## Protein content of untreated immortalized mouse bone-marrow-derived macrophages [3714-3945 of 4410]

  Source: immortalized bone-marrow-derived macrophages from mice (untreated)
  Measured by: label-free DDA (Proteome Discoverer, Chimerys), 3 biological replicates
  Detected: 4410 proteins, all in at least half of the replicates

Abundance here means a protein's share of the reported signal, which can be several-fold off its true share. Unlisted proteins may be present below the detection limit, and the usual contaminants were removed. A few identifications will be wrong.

| rank | gene | protein name | abundance (ppm) | seen in |
| --- | --- | --- | --- | --- |
| 3714 | Chaf1a | Chromatin assembly factor 1 subunit A | 5.5 | 2/3 |
| 3715 | Nceh1 | Neutral cholesterol ester hydrolase 1 | 5.5 | 3/3 |
| 3716 | Oxnad1 | Oxidoreductase NAD-binding domain-containing protein 1 | 5.5 | 3/3 |
| 3717 | Rlim | E3 ubiquitin-protein ligase RLIM | 5.5 | 3/3 |
| 3718 | Faf2 | FAS-associated factor 2 | 5.5 | 3/3 |
| 3719 | Q80WR5 | UPF0688 protein C1orf174 homolog | 5.5 | 2/3 |
| 3720 | Stk11ip | Serine/threonine-protein kinase 11-interacting protein | 5.5 | 2/3 |
| 3721 | Pid1 | PTB-containing, cubilin and LRP1-interacting protein | 5.4 | 2/3 |
| 3722 | Acsf2 | Medium-chain acyl-CoA ligase ACSF2, mitochondrial | 5.4 | 3/3 |
| 3723 | Ankzf1 | tRNA endonuclease ANKZF1 | 5.4 | 3/3 |
| 3724 | Vdac3 | Non-selective voltage-gated ion channel VDAC3 | 5.4 | 3/3 |
| 3725 | Chd1l | Chromodomain-helicase-DNA-binding protein 1-like | 5.4 | 3/3 |
| 3726 | Pde6d | Retinal rod rhodopsin-sensitive cGMP 3',5'-cyclic phosphodiesterase subunit delta | 5.4 | 2/3 |
| 3727 | Q8WUR0 | Protein C19orf12 homolog | 5.4 | 3/3 |
| 3728 | Tmed4 | Transmembrane emp24 domain-containing protein 4 | 5.4 | 2/3 |
| 3729 | Slu7 | Pre-mRNA-splicing factor SLU7 | 5.4 | 2/3 |
| 3730 | Glipr2 | Golgi-associated plant pathogenesis-related protein 1 | 5.4 | 3/3 |
| 3731 | Gnpat | Dihydroxyacetone phosphate acyltransferase | 5.4 | 3/3 |
| 3732 | Spred1 | Sprouty-related, EVH1 domain-containing protein 1 | 5.4 | 3/3 |
| 3733 | B4galt1 | Beta-1,4-galactosyltransferase 1 | 5.4 | 3/3 |
| 3734 | Vps25 | Vacuolar protein-sorting-associated protein 25 | 5.4 | 3/3 |
| 3735 | Ypel5 | Protein yippee-like 5 | 5.3 | 2/3 |
| 3736 | Rnf31 | E3 ubiquitin-protein ligase RNF31 | 5.3 | 3/3 |
| 3737 | Med20 | Mediator of RNA polymerase II transcription subunit 20 | 5.3 | 3/3 |
| 3738 | Cnot10 | CCR4-NOT transcription complex subunit 10 | 5.3 | 3/3 |
| 3739 | Chmp6 | Charged multivesicular body protein 6 | 5.3 | 2/3 |
| 3740 | Rgs14 | Regulator of G-protein signaling 14 | 5.3 | 3/3 |
| 3741 | Radx | RPA-related protein RADX | 5.3 | 2/3 |
| 3742 | Slc38a2 | Sodium-coupled neutral amino acid symporter 2 | 5.3 | 3/3 |
| 3743 | Mtpap | Poly(A) RNA polymerase, mitochondrial | 5.3 | 3/3 |
| 3744 | Acsl5 | Long-chain-fatty-acid--CoA ligase 5 | 5.3 | 3/3 |
| 3745 | Rhbdf2 | Inactive rhomboid protein 2 | 5.3 | 3/3 |
| 3746 | Utp11 | Probable U3 small nucleolar RNA-associated protein 11 | 5.3 | 3/3 |
| 3747 | Nup42 | Nucleoporin NUP42 | 5.3 | 2/3 |
| 3748 | Tubgcp6 | Gamma-tubulin complex component 6 | 5.2 | 3/3 |
| 3749 | Ubl7 | Ubiquitin-like protein 7 | 5.2 | 2/3 |
| 3750 | Chd2 | Chromodomain-helicase-DNA-binding protein 2 | 5.2 | 3/3 |
| 3751 | Idua | Alpha-L-iduronidase | 5.2 | 3/3 |
| 3752 | Camk1d | Calcium/calmodulin-dependent protein kinase type 1D | 5.2 | 3/3 |
| 3753 | Rbm28 | RNA-binding protein 28 | 5.2 | 3/3 |
| 3754 | Coro2a | Coronin-2A | 5.2 | 3/3 |
| 3755 | Daxx | Death domain-associated protein 6 | 5.2 | 3/3 |
| 3756 | Pmf1 | Polyamine-modulated factor 1 | 5.2 | 3/3 |
| 3757 | Minpp1 | Multiple inositol polyphosphate phosphatase 1 | 5.2 | 3/3 |
| 3758 | Nfatc1 | Nuclear factor of activated T-cells, cytoplasmic 1 | 5.1 | 3/3 |
| 3759 | Tdrd3 | Tudor domain-containing protein 3 | 5.1 | 3/3 |
| 3760 | Ociad1 | OCIA domain-containing protein 1 | 5.1 | 3/3 |
| 3761 | Tecr | Very-long-chain enoyl-CoA reductase | 5.1 | 3/3 |
| 3762 | Haus5 | HAUS augmin-like complex subunit 5 | 5.1 | 3/3 |
| 3763 | Ciao2a | Cytosolic iron-sulfur assembly component 2A | 5.1 | 3/3 |
| 3764 | Aatk | Serine/threonine-protein kinase LMTK1 | 5.1 | 2/3 |
| 3765 | Utp23 | rRNA-processing protein UTP23 homolog | 5.1 | 3/3 |
| 3766 | Mlh1 | DNA mismatch repair protein Mlh1 | 5.1 | 3/3 |
| 3767 | Rin3 | Ras and Rab interactor 3 | 5.1 | 3/3 |
| 3768 | Bltp3b | Bridge-like lipid transfer protein family member 3B | 5.1 | 3/3 |
| 3769 | Prkar2b | cAMP-dependent protein kinase type II-beta regulatory subunit | 5.1 | 3/3 |
| 3770 | Mrpl32 | Large ribosomal subunit protein bL32m | 5.1 | 3/3 |
| 3771 | Galt | Galactose-1-phosphate uridylyltransferase | 5.1 | 3/3 |
| 3772 | Asb6 | Ankyrin repeat and SOCS box protein 6 | 5.1 | 3/3 |
| 3773 | Ints2 | Integrator complex subunit 2 | 5.1 | 3/3 |
| 3774 | Pltp | Phospholipid transfer protein | 5.1 | 2/3 |
| 3775 | Cisd3 | CDGSH iron-sulfur domain-containing protein 3, mitochondrial | 5 | 3/3 |
| 3776 | Ifit2 | Interferon-induced protein with tetratricopeptide repeats 2 | 5 | 2/3 |
| 3777 | C9orf72 | Guanine nucleotide exchange factor C9orf72 homolog | 5 | 3/3 |
| 3778 | Rnf14 | E3 ubiquitin-protein ligase RNF14 | 5 | 3/3 |
| 3779 | Dcp1a | mRNA-decapping enzyme 1A | 5 | 3/3 |
| 3780 | Rab22a | Ras-related protein Rab-22A | 5 | 3/3 |
| 3781 | Fsaf1 | 40S small subunit processome assembly factor 1 | 5 | 2/3 |
| 3782 | Hdac10 | Polyamine deacetylase HDAC10 | 5 | 3/3 |
| 3783 | Steep1 | STING ER exit protein | 5 | 3/3 |
| 3784 | Rrp15 | RRP15-like protein | 5 | 3/3 |
| 3785 | Fbxo6 | F-box only protein 6 | 5 | 3/3 |
| 3786 | Clp1 | Polyribonucleotide 5'-hydroxyl-kinase Clp1 | 4.9 | 3/3 |
| 3787 | Bag4 | BAG family molecular chaperone regulator 4 | 4.9 | 2/3 |
| 3788 | Pcyox1 | Prenylcysteine oxidase 1 | 4.9 | 2/3 |
| 3789 | Stk17b | Serine/threonine-protein kinase 17B | 4.9 | 3/3 |
| 3790 | Fhip2a | FHF complex subunit HOOK interacting protein 2A | 4.9 | 3/3 |
| 3791 | Surf2 | Surfeit locus protein 2 | 4.9 | 3/3 |
| 3792 | Pafah2 | Platelet-activating factor acetylhydrolase 2, cytoplasmic | 4.9 | 3/3 |
| 3793 | Fuca2 | Plasma alpha-L-fucosidase | 4.9 | 3/3 |
| 3794 | Trim47 | E3 ubiquitin-protein ligase TRIM47 | 4.9 | 3/3 |
| 3795 | Trip4 | Activating signal cointegrator 1 | 4.8 | 3/3 |
| 3796 | Myo1d | Unconventional myosin-Id | 4.8 | 3/3 |
| 3797 | Gch1 | GTP cyclohydrolase 1 | 4.8 | 2/3 |
| 3798 | Q3TQI7 | Splicing factor C9orf78 homolog | 4.8 | 3/3 |
| 3799 | Ifi44 | Interferon-induced protein 44 | 4.8 | 2/3 |
| 3800 | Ipo13 | Importin-13 | 4.8 | 3/3 |
| 3801 | Gbp7 | Guanylate-binding protein 7 | 4.8 | 3/3 |
| 3802 | Tmem43 | Transmembrane protein 43 | 4.8 | 3/3 |
| 3803 | Pex39 | Peroxisomal biogenesis factor 39 | 4.8 | 3/3 |
| 3804 | Sh3bp2 | SH3 domain-binding protein 2 | 4.8 | 3/3 |
| 3805 | Ppp3r1 | Calcineurin subunit B type 1 | 4.8 | 3/3 |
| 3806 | Lrrc20 | Leucine-rich repeat-containing protein 20 | 4.8 | 2/3 |
| 3807 | Terf2ip | Telomeric repeat-binding factor 2-interacting protein 1 | 4.8 | 2/3 |
| 3808 | Rprd1a | Regulation of nuclear pre-mRNA domain-containing protein 1A | 4.8 | 3/3 |
| 3809 | Rnf149 | E3 ubiquitin-protein ligase RNF149 | 4.8 | 3/3 |
| 3810 | Zfyve1 | Zinc finger FYVE domain-containing protein 1 | 4.8 | 3/3 |
| 3811 | Mdp1 | Magnesium-dependent phosphatase 1 | 4.8 | 3/3 |
| 3812 | Usp40 | Ubiquitin carboxyl-terminal hydrolase 40 | 4.8 | 2/3 |
| 3813 | Acp2 | Lysosomal acid phosphatase | 4.7 | 2/3 |
| 3814 | Dennd6a | Protein DENND6A | 4.7 | 3/3 |
| 3815 | Bloc1s1 | Biogenesis of lysosome-related organelles complex 1 subunit 1 | 4.7 | 2/3 |
| 3816 | Phyh | Phytanoyl-CoA dioxygenase, peroxisomal | 4.7 | 2/3 |
| 3817 | Nudt4 | Diphosphoinositol polyphosphate phosphohydrolase 2 | 4.7 | 3/3 |
| 3818 | Supv3l1 | ATP-dependent RNA helicase SUPV3L1, mitochondrial | 4.7 | 3/3 |
| 3819 | Hmox2 | Heme oxygenase 2 | 4.7 | 3/3 |
| 3820 | Gas6 | Growth arrest-specific protein 6 | 4.7 | 3/3 |
| 3821 | Cyld | Ubiquitin carboxyl-terminal hydrolase CYLD | 4.7 | 3/3 |
| 3822 | Grpel2 | GrpE protein homolog 2, mitochondrial | 4.7 | 3/3 |
| 3823 | Tmed2 | Transmembrane emp24 domain-containing protein 2 | 4.7 | 3/3 |
| 3824 | Ldah | Lipid droplet-associated hydrolase | 4.7 | 3/3 |
| 3825 | Vipas39 | Spermatogenesis-defective protein 39 homolog | 4.7 | 3/3 |
| 3826 | Prag1 | Inactive tyrosine-protein kinase PRAG1 | 4.6 | 2/3 |
| 3827 | Wdr45 | WD repeat domain phosphoinositide-interacting protein 4 | 4.6 | 3/3 |
| 3828 | Nopchap1 | NOP protein chaperone 1 | 4.6 | 3/3 |
| 3829 | Rbfa | Putative ribosome-binding factor A, mitochondrial | 4.6 | 3/3 |
| 3830 | Mrpl58 | Large ribosomal subunit protein mL62 | 4.6 | 3/3 |
| 3831 | Polr1g | DNA-directed RNA polymerase I subunit RPA34 | 4.6 | 2/3 |
| 3832 | Pex3 | Peroxisomal biogenesis factor 3 | 4.6 | 3/3 |
| 3833 | Ncoa7 | Nuclear receptor coactivator 7 | 4.6 | 3/3 |
| 3834 | Nme7 | Nucleoside diphosphate kinase homolog 7 | 4.6 | 2/3 |
| 3835 | Itpkc | Inositol-trisphosphate 3-kinase C | 4.6 | 2/3 |
| 3836 | Tox4 | TOX high mobility group box family member 4 | 4.5 | 3/3 |
| 3837 | Cnot6l | CCR4-NOT transcription complex subunit 6-like | 4.5 | 3/3 |
| 3838 | Iigp1 | Interferon-inducible GTPase 1 | 4.5 | 2/3 |
| 3839 | Cr1l | Complement component receptor 1-like protein | 4.5 | 3/3 |
| 3840 | Cdkn2aip | CDKN2A-interacting protein | 4.5 | 3/3 |
| 3841 | Epm2aip1 | EPM2A-interacting protein 1 | 4.5 | 3/3 |
| 3842 | Commd10 | COMM domain-containing protein 10 | 4.5 | 3/3 |
| 3843 | Gins1 | DNA replication complex GINS protein PSF1 | 4.5 | 2/3 |
| 3844 | Scfd2 | Sec1 family domain-containing protein 2 | 4.5 | 3/3 |
| 3845 | Bcl2l13 | Bcl-2-like protein 13 | 4.5 | 3/3 |
| 3846 | Mrpl45 | Large ribosomal subunit protein mL45 | 4.5 | 3/3 |
| 3847 | Ano6 | Anoctamin-6 | 4.4 | 3/3 |
| 3848 | Pex11b | Peroxisomal membrane protein 11B | 4.4 | 2/3 |
| 3849 | Ftsj1 | tRNA (cytidine(32)/guanosine(34)-2'-O)-methyltransferase | 4.4 | 3/3 |
| 3850 | Dmap1 | DNA methyltransferase 1-associated protein 1 | 4.4 | 3/3 |
| 3851 | Il1b | Interleukin-1 beta | 4.4 | 2/3 |
| 3852 | Tango6 | Transport and Golgi organization protein 6 homolog | 4.4 | 3/3 |
| 3853 | Cdc40 | Pre-mRNA-processing factor 17 | 4.4 | 3/3 |
| 3854 | Suds3 | Sin3 histone deacetylase corepressor complex component SDS3 | 4.4 | 3/3 |
| 3855 | Nsdhl | Sterol-4-alpha-carboxylate 3-dehydrogenase, decarboxylating | 4.4 | 3/3 |
| 3856 | Txnrd2 | Thioredoxin reductase 2, mitochondrial | 4.4 | 3/3 |
| 3857 | Washc3 | WASH complex subunit 3 | 4.3 | 2/3 |
| 3858 | Vps37c | Vacuolar protein sorting-associated protein 37C | 4.3 | 2/3 |
| 3859 | Trerf1 | Transcriptional-regulating factor 1 | 4.3 | 2/3 |
| 3860 | Rmc1 | Regulator of MON1-CCZ1 complex | 4.3 | 2/3 |
| 3861 | Mlycd | Malonyl-CoA decarboxylase, mitochondrial | 4.3 | 2/3 |
| 3862 | Tp53rkb | EKC/KEOPS complex subunit Tp53rkb | 4.3 | 3/3 |
| 3863 | Yipf6 | Protein YIPF6 | 4.3 | 2/3 |
| 3864 | Cask | Peripheral plasma membrane protein CASK | 4.3 | 3/3 |
| 3865 | Dus1l | tRNA-dihydrouridine(16/17) synthase [NAD(P)(+)]-like | 4.3 | 3/3 |
| 3866 | Prune2 | Protein prune homolog 2 | 4.2 | 3/3 |
| 3867 | Ndufs5 | NADH dehydrogenase [ubiquinone] iron-sulfur protein 5 | 4.2 | 3/3 |
| 3868 | Gins2 | DNA replication complex GINS protein PSF2 | 4.2 | 3/3 |
| 3869 | Mtmr1 | Phosphatidylinositol-3-phosphate phosphatase MTMR1 | 4.2 | 2/3 |
| 3870 | Tgs1 | Trimethylguanosine synthase | 4.2 | 3/3 |
| 3871 | Mettl3 | N(6)-adenosine-methyltransferase catalytic subunit METTL3 | 4.2 | 2/3 |
| 3872 | Tm9sf1 | Transmembrane 9 superfamily member 1 | 4.2 | 3/3 |
| 3873 | Vps13a | Intermembrane lipid transfer protein VPS13A | 4.2 | 3/3 |
| 3874 | Atg16l1 | Autophagy-related protein 16-1 | 4.2 | 2/3 |
| 3875 | Cwc25 | Pre-mRNA-splicing factor CWC25 homolog | 4.2 | 3/3 |
| 3876 | Naip2 | Baculoviral IAP repeat-containing protein 1b | 4.2 | 3/3 |
| 3877 | Q8C5K5 | Uncharacterized protein CXorf38 homolog | 4.2 | 3/3 |
| 3878 | Pcmtd2 | Protein-L-isoaspartate O-methyltransferase domain-containing protein 2 | 4.2 | 2/3 |
| 3879 | Rmdn1 | Regulator of microtubule dynamics protein 1 | 4.2 | 3/3 |
| 3880 | Cetn3 | Centrin-3 | 4.2 | 2/3 |
| 3881 | Acad11 | Acyl-CoA dehydrogenase family member 11 | 4.2 | 2/3 |
| 3882 | Ccdc134 | Coiled-coil domain-containing protein 134 | 4.2 | 3/3 |
| 3883 | Smox | Spermine oxidase | 4.2 | 3/3 |
| 3884 | Mrrf | Ribosome-recycling factor, mitochondrial | 4.2 | 3/3 |
| 3885 | Ralgapa2 | Ral GTPase-activating protein subunit alpha-2 | 4.2 | 2/3 |
| 3886 | Ptcd2 | Pentatricopeptide repeat-containing protein 2, mitochondrial | 4.1 | 3/3 |
| 3887 | Dsp | Desmoplakin | 4.1 | 3/3 |
| 3888 | Prcp | Lysosomal Pro-X carboxypeptidase | 4.1 | 3/3 |
| 3889 | Sil1 | Nucleotide exchange factor SIL1 | 4.1 | 3/3 |
| 3890 | Tdrd7 | Tudor domain-containing protein 7 | 4.1 | 3/3 |
| 3891 | Gnl3l | Guanine nucleotide-binding protein-like 3-like protein | 4.1 | 3/3 |
| 3892 | Taf9 | Transcription initiation factor TFIID subunit 9 | 4.1 | 3/3 |
| 3893 | Fra10ac1 | Protein FRA10AC1 homolog | 4.1 | 2/3 |
| 3894 | Tmx1 | Thioredoxin-related transmembrane protein 1 | 4.1 | 2/3 |
| 3895 | Fchsd2 | F-BAR and double SH3 domains protein 2 | 4.1 | 3/3 |
| 3896 | Rwdd1 | RWD domain-containing protein 1 | 4.1 | 3/3 |
| 3897 | Maip1 | m-AAA protease-interacting protein 1, mitochondrial | 4.1 | 2/3 |
| 3898 | Unc119b | Protein unc-119 homolog B | 4.1 | 3/3 |
| 3899 | Mrpl24 | Large ribosomal subunit protein uL24m | 4.1 | 3/3 |
| 3900 | Arglu1 | Arginine and glutamate-rich protein 1 | 4.1 | 2/3 |
| 3901 | Mrps17 | Small ribosomal subunit protein uS17m | 4.1 | 2/3 |
| 3902 | Ints8 | Integrator complex subunit 8 | 4.1 | 2/3 |
| 3903 | Ndufaf1 | Complex I intermediate-associated protein 30, mitochondrial | 4.1 | 2/3 |
| 3904 | Rxrb | Retinoic acid receptor RXR-beta | 4 | 3/3 |
| 3905 | Ehmt1 | Histone-lysine N-methyltransferase EHMT1 | 4 | 3/3 |
| 3906 | Fyttd1 | UAP56-interacting factor | 4 | 3/3 |
| 3907 | Uck1 | Uridine-cytidine kinase 1 | 4 | 2/3 |
| 3908 | Atg13 | Autophagy-related protein 13 | 4 | 3/3 |
| 3909 | Zdhhc20 | Palmitoyltransferase ZDHHC20 | 4 | 2/3 |
| 3910 | Rlig1 | RNA ligase 1 | 4 | 2/3 |
| 3911 | Chid1 | Chitinase domain-containing protein 1 | 4 | 3/3 |
| 3912 | Dhx30 | ATP-dependent RNA helicase DHX30 | 4 | 2/3 |
| 3913 | Plxdc1 | Plexin domain-containing protein 1 | 4 | 2/3 |
| 3914 | Nrf1 | Nuclear respiratory factor 1 | 4 | 3/3 |
| 3915 | Abitram | Protein Abitram | 4 | 3/3 |
| 3916 | Mrpl10 | Large ribosomal subunit protein uL10m | 4 | 3/3 |
| 3917 | Ecsit | Evolutionarily conserved signaling intermediate in Toll pathway, mitochondrial | 4 | 3/3 |
| 3918 | Pank2 | Pantothenate kinase 2, mitochondrial | 4 | 2/3 |
| 3919 | Srpk2 | SRSF protein kinase 2 | 3.9 | 3/3 |
| 3920 | Tbc1d8b | TBC1 domain family member 8B | 3.9 | 3/3 |
| 3921 | Vps8 | Vacuolar protein sorting-associated protein 8 homolog | 3.9 | 3/3 |
| 3922 | Gins4 | DNA replication complex GINS protein SLD5 | 3.9 | 3/3 |
| 3923 | Mettl2 | tRNA N(3)-cytidine methyltransferase METTL2 | 3.9 | 2/3 |
| 3924 | Rdh13 | Retinol dehydrogenase 13 | 3.9 | 3/3 |
| 3925 | Cln5 | Bis(monoacylglycero)phosphate synthase CLN5 | 3.9 | 3/3 |
| 3926 | Otud7b | OTU domain-containing protein 7B | 3.9 | 3/3 |
| 3927 | Tmem106b | Transmembrane protein 106B | 3.9 | 3/3 |
| 3928 | Smn1 | Survival motor neuron protein | 3.9 | 3/3 |
| 3929 | Relb | Transcription factor RelB | 3.9 | 3/3 |
| 3930 | Cdk13 | Cyclin-dependent kinase 13 | 3.9 | 3/3 |
| 3931 | Deptor | DEP domain-containing mTOR-interacting protein | 3.9 | 3/3 |
| 3932 | Fn1 | Fibronectin | 3.9 | 3/3 |
| 3933 | Fblim1 | Filamin-binding LIM protein 1 | 3.9 | 2/3 |
| 3934 | Hras | GTPase HRas | 3.8 | 3/3 |
| 3935 | Ssh3 | Protein phosphatase Slingshot homolog 3 | 3.8 | 2/3 |
| 3936 | Ubr7 | Putative E3 ubiquitin-protein ligase UBR7 | 3.8 | 3/3 |
| 3937 | Erbin | Erbin | 3.8 | 3/3 |
| 3938 | Nfat5 | Nuclear factor of activated T-cells 5 | 3.8 | 3/3 |
| 3939 | Nfyb | Nuclear transcription factor Y subunit beta | 3.8 | 3/3 |
| 3940 | Zfand5 | AN1-type zinc finger protein 5 | 3.8 | 3/3 |
| 3941 | Tmem126a | Transmembrane protein 126A | 3.8 | 3/3 |
| 3942 | Trub1 | Pseudouridylate synthase TRUB1 | 3.8 | 3/3 |
| 3943 | Tfdp1 | Transcription factor Dp-1 | 3.8 | 2/3 |
| 3944 | Mtmr9 | Myotubularin-related protein 9 | 3.8 | 2/3 |
| 3945 | Haus1 | HAUS augmin-like complex subunit 1 | 3.8 | 3/3 |